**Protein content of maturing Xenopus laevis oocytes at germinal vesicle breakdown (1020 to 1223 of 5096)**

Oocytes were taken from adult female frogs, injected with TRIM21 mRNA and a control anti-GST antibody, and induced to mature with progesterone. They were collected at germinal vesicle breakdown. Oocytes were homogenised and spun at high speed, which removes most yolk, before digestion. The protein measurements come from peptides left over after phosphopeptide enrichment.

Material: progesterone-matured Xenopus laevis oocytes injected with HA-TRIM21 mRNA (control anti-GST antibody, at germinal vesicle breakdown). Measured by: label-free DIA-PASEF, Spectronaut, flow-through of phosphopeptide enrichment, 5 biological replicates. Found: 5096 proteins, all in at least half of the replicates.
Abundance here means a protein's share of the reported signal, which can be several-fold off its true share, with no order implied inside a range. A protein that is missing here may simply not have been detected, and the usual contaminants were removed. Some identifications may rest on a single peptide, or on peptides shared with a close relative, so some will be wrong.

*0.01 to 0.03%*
  aarsd1-b (Alanyl-tRNA editing protein Aarsd1-B)
  aass.L (Aminoadipate-semialdehyde synthase L homeolog isoform X1)
  acly.L (ATP-citrate synthase)
  aldh6a1.L (methylmalonate-semialdehyde dehydrogenase (CoA acylating))
  amdhd1 (Probable imidazolonepropionase)
  anp32e (Acidic leucine-rich nuclear phosphoprotein 32 family member E)
  anxa11.S (Annexin)
  ap1m1.S (MHD domain-containing protein)
  arpc1a-a (Actin-related protein 2/3 complex subunit 1A-A)
  arpp19-b (cAMP-regulated phosphoprotein 19-B)
  atp5f1d.S (ATP synthase F1 subunit delta)
  atp6v1c1.S (V-type proton ATPase subunit C)
  atp6v1d.L (V-type proton ATPase subunit D)
  bag6.L (BCL2-associated athanogene 6)
  c1qbp.L (Complement component 1 Q subcomponent-binding protein, mitochondrial)
  cab39l.S (calcium-binding protein 39-like)
  capzb.L (F-actin-capping protein subunit beta)
  cbs.S (Cystathionine beta-synthase)
  cdk1-a (Cyclin-dependent kinase 1-A)
  chd4.L (DNA helicase)
  ciapin1 (Anamorsin)
  cluh.S (Clustered mitochondria protein homolog)
  copb1.L (Coatomer subunit beta)
  cops7b.S (PCI domain-containing protein)
  cpsf3.S (Cleavage and polyadenylation specificity factor subunit 3)
  cpt2 (Carnitine O-palmitoyltransferase 2, mitochondrial)
  csrp2.L (Cysteine and glycine rich protein 2 L homeolog)
  cstf2.L (RRM domain-containing protein)
  ctsc.L (Dipeptidyl peptidase 1)
  cyria.L (CYFIP-related Rac1 interactor A)
  dap.L (Death-associated protein 1)
  dcps.L (m7GpppX diphosphatase)
  dctn4.S (Dynactin subunit 4)
  ddost.L (Dolichyl-diphosphooligosaccharide--protein glycosyltransferase 48 kDa subunit)
  dhx15.S (RNA helicase)
  dlat.L (Acetyltransferase component of pyruvate dehydrogenase complex)
  dpp3.S (Dipeptidyl peptidase 3)
  dsp.L (Desmoplakin isoform X3)
  dut.L (Deoxyuridine 5'-triphosphate nucleotidohydrolase)
  eef1ao (Elongation factor 1-alpha, oocyte form)
  eftud2.L (116 kDa U5 small nuclear ribonucleoprotein component)
  eif2a.L (Eukaryotic translation initiation factor 2A)
  eif2b3.L (eIF-2B GDP-GTP exchange factor subunit gamma)
  eif3d (Eukaryotic translation initiation factor 3 subunit D)
  eif3f.S (Eukaryotic translation initiation factor 3 subunit F)
  eif3g-a (Eukaryotic translation initiation factor 3 subunit G-A)
  eif3j.L (Eukaryotic translation initiation factor 3 subunit J)
  eif4enif1.S (Eukaryotic Translation initiation factor 4E Nuclear import factor 1 S homeolog isoform X3)
  eif6 (Eukaryotic translation initiation factor 6)
  epabp-a (Embryonic polyadenylate-binding protein A)
  eprs1.S (Glutamyl-prolyl-tRNA synthetase 1 S homeolog isoform X1)
  farsb.S (Phenylalanine--tRNA ligase beta subunit)
  fbp1.S (Fructose-1,6-bisphosphatase 1)
  flnc.S (Filamin-C isoform X4)
  fntb.S (Protein farnesyltransferase subunit beta)
  g3bp1.S (Ras GTPase-activating protein-binding protein 1 isoform X1)
  gamt-a (Guanidinoacetate N-methyltransferase A)
  gamt.L (Guanidinoacetate N-methyltransferase)
  glud1.S (Glutamate dehydrogenase)
  gmps.L (GMP synthase (glutamine-hydrolyzing))
  gmps.S (GMP synthase (glutamine-hydrolyzing))
  gnl1.S (Guanine nucleotide-binding protein-like 1)
  gon7.S (EKC/KEOPS complex subunit GON7)
  gpx3.L (Glutathione peroxidase)
  gys1.L (Glycogen [starch] synthase)
  hmgb2.S (High mobility group protein B2)
  hnrnpab (Nuclear ribonucleoprotein A/B L-like protein isoform X2)
  hnrnph3.L (Heterogeneous nuclear ribonucleoprotein H3 L homeolog isoform X2)
  iba57.S (Transferase CAF17 homolog, mitochondrial)
  idh3a.L (Isocitrate dehydrogenase)
  IMPDH (Inosine-5'-monophosphate dehydrogenase)
  impdh1.L (Inosine-5'-monophosphate dehydrogenase)
  ipo9.L (Importin 9 L homeolog isoform X1)
  isca2.L (iron-sulfur cluster assembly 2 homolog, mitochondrial isoform X1)
  jpt1.L (Jupiter microtubule associated homolog 1)
  kif15-a (Kinesin-like protein KIF15-A)
  kif5b.S (Kinesin-like protein)
  LOC108695960 (E3 ubiquitin-protein ligase UBR4 isoform X1)
  LOC108696439 (Coatomer subunit delta)
  LOC108702031 (Opioid growth factor receptor-like protein 1)
  LOC108702364 (lysozyme)
  LOC108703269 (Elongin-B isoform X2)
  LOC108703274 (Lysosomal alpha-glucosidase)
  LOC108704190 (Phosphatidylinositol transfer protein beta isoform)
  LOC108705521 (Acetyltransferase component of pyruvate dehydrogenase complex)
  LOC108707995 (Septin-5 isoform X2)
  LOC108709719 (Eukaryotic translation initiation factor 5B)
  LOC108710847 (Monocyte differentiation antigen CD14)
  LOC108712074 (DNA-directed RNA polymerase subunit beta)
  LOC108713304 (Protocadherin gamma-B2 isoform X5)
  LOC108714324 (Enoyl-CoA hydratase domain-containing protein 2, mitochondrial isoform X1)
  LOC108716684 (Protein FAM98A)
  LOC397919 (Nucleolin)
  LOC397944 (Tropomyosin alpha-1 chain)
  LOC443662 (Methionine aminopeptidase)
  lonp1.L (Lon protease homolog, mitochondrial)
  man2b1.L (Alpha-mannosidase)
  map4.S (Microtubule-associated protein)
  marcks.S (Myristoylated alanine-rich C-kinase substrate)
  mars1 (Methionine--tRNA ligase, cytoplasmic)
  mettl26 (Methyltransferase-like 26)
  MGC82112 (MGC82112 protein)
  MGC84800 (pyridoxal 5'-phosphate synthase)
  myof.L (Myoferlin isoform X4)
  naca.L (Nascent polypeptide-associated complex subunit alpha isoform X3)
  nap1l1.L (Nucleosome assembly protein 1-like 1-B isoform X1)
  napb.S (NSF attachment protein beta S homeolog isoform X1)
  nme4.S (Nucleoside diphosphate kinase)
  npm3.L (Nucleoplasmin-like protein NO29)
  nup205.S (MGC83295 protein)
  nup93 (Nuclear pore complex protein Nup93)
  otub1.L (Ubiquitin thioesterase)
  pccb.L (Propionyl-CoA carboxylase beta chain, mitochondrial)
  pclaf (PCNA-associated factor)
  pcmt1.L (Protein-L-isoaspartate O-methyltransferase)
  pdhx.S (Dihydrolipoamide acetyltransferase component of pyruvate dehydrogenase complex)
  pitrm1 (Presequence protease, mitochondrial)
  pold2 (DNA polymerase delta subunit 2)
  polr2e.S (DNA-directed RNA polymerase II subunit E)
  ppid.S (MGC81732 protein)
  ppp1cc-a/ppp1cc-b (Serine/threonine-protein phosphatase PP1-gamma catalytic subunit A)
  ppp1r7.L (Protein phosphatase 1 regulatory subunit 7)
  ppp3r1.S (EF-hand domain-containing protein)
  ppp4c (Serine/threonine-protein phosphatase 4 catalytic subunit)
  PROSC (Pyridoxal phosphate homeostasis protein)
  psmd10.S (26S proteasome non-ATPase regulatory subunit 10)
  psmd12.S (Proteasome 26S subunit, non-ATPase 12 S homeolog)
  psmd4.S (26S proteasome non-ATPase regulatory subunit 4)
  rab2a.S (Ras-related protein Rab-2A)
  rangap1.L (Ran-GTPase activating protein 1 C-terminal domain-containing protein)
  rbpms2.L (RRM domain-containing protein)
  rfc4.L (AAA+ ATPase domain-containing protein)
  rpl5.L (Large ribosomal subunit protein uL18 C-terminal eukaryotes domain-containing protein)
  rps27l.S (40S ribosomal protein S27)
  rtn3-a (Reticulon-3-A)
  sec13.S (Protein SEC13 homolog)
  sec24c.L (Protein transport protein Sec24C isoform X1)
  sf3b2.S (Splicing factor 3B subunit 2 isoform X2)
  sh3bgrl3.L (SH3 domain-binding glutamic acid-rich-like protein 3)
  siae.S (Sialate O-acetylesterase isoform X2)
  siva1.S (Uncharacterized protein LOC100049128 isoform X4)
  skic8 (Superkiller complex protein 8)
  skiv2l.L (Helicase SKI2W)
  skp1 (S-phase kinase-associated protein 1)
  smc2 (Structural maintenance of chromosomes protein 2)
  snrnp200.L (U5 small nuclear ribonucleoprotein 200 kDa helicase)
  sucla2.L (Succinate--CoA ligase)
  sult6b1.5.L (Sulfotransferase)
  tes (Testin)
  tpd52.L (MGC81898 protein)
  Tpr (Nucleoprotein TPR)
  ttc37 (Tetratricopeptide repeat protein 37)
  txndc5.L (protein disulfide-isomerase)
  tyms.L (Thymidylate synthase)
  ube2o.S ((E3-independent) E2 ubiquitin-conjugating enzyme UBE2O)
  vamp2 (Vesicle-associated membrane protein 2)
  vps29 (Vacuolar protein sorting-associated protein 29)
  vps35.L (Vacuolar protein sorting-associated protein 35)
  XB5997770.L (Protein-L-isoaspartate O-methyltransferase)
  XELAEV_18004691mg (Large ribosomal subunit protein eL31)
  XELAEV_18006488mg (Enoyl reductase (ER) domain-containing protein)
  XELAEV_18006504mg (Ecm29 proteasome adaptor and scaffold)
  XELAEV_18006738mg (NIPSNAP domain-containing protein)
  XELAEV_18007898mg (Phosphatidylethanolamine-binding protein 1)
  XELAEV_18009011mg (Ubiquitin carboxyl-terminal hydrolase)
  XELAEV_18009289mg (N-alpha-acetyltransferase 15, NatA auxiliary subunit)
  XELAEV_18010392mg (Coronin)
  XELAEV_18013669mg (Dehydrogenase/reductase (SDR family) member 12)
  XELAEV_18014517mg (thioredoxin-dependent peroxiredoxin)
  XELAEV_18014542mg (protein-synthesizing GTPase)
  XELAEV_18014576mg (MPN domain-containing protein)
  XELAEV_18014665mg (Large ribosomal subunit protein P2)
  XELAEV_18016633mg (Protein endoU)
  XELAEV_18016764mg (peptidylprolyl isomerase)
  XELAEV_18019079mg (Ribonuclease)
  XELAEV_18020252mg (Drebrin-like protein)
  XELAEV_18023090mg (40S ribosomal protein S8)
  XELAEV_18024227mg (Stress-induced-phosphoprotein 1)
  XELAEV_18024349mg (U5 small nuclear ribonucleoprotein TSSC4)
  XELAEV_18024367mg (Cathepsin D)
  XELAEV_18024862mg (RRM domain-containing protein)
  XELAEV_18024953mg (Small nuclear ribonucleoprotein E)
  XELAEV_18026791mg (Saccharopine dehydrogenase-like oxidoreductase)
  XELAEV_18028030mg (Cleavage and polyadenylation specificity factor subunit 3)
  XELAEV_18030079mg (Ribonucleoside-diphosphate reductase subunit M2)
  XELAEV_18031091mg (Dynein light intermediate chain)
  XELAEV_18031198mg (Beta-galactosidase)
  XELAEV_18036837mg (Ornithine aminotransferase)
  XELAEV_18036907mg (Glutathione S-transferase omega)
  XELAEV_18037826mg (Aldehyde dehydrogenase domain-containing protein)
  XELAEV_18040840mg (S100/CaBP-9k-type calcium binding subdomain domain-containing protein)
  XELAEV_18041201mg (Tryptophan--tRNA ligase, cytoplasmic)
  XELAEV_18042357mg (Serine/threonine-protein phosphatase)
  XELAEV_18043552mg (Cytosol aminopeptidase domain-containing protein)
  XELAEV_18043933mg (Eukaryotic translation initiation factor 2 subunit 2)
  XELAEV_18045023mg (3-hydroxyisobutyryl-CoA hydrolase)
  XELAEV_18046530mg (Ubiquitin-conjugating enzyme E2 C)
  XELAEV_18047558mg (Developmentally-regulated GTP-binding protein 2)
  XELAEV_18047616mg (Aminoacyl tRNA synthase complex-interacting multifunctional protein 2)
  xpo7-a (Exportin-7-A)
  yars1.L (Tyrosine--tRNA ligase)
  yars1.S (Tyrosine--tRNA ligase)
  zar1l.S (Protein ZAR1-like 1.S)
  znrd2.L (Uncharacterized protein)